A8K7E0 Biglycan in Homo sapiens

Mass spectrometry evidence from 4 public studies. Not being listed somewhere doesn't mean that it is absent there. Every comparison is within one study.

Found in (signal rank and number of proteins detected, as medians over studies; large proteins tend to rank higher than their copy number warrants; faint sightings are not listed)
- craniopharyngioma | no. 81 of 5300 (1 study)
- coronary artery smooth muscle cells | no. 1100 of 3600 (2 studies, 650 to 1600)
- hTERT-BJ-5ta fibroblasts | no. 1100 of 2300 (1 study)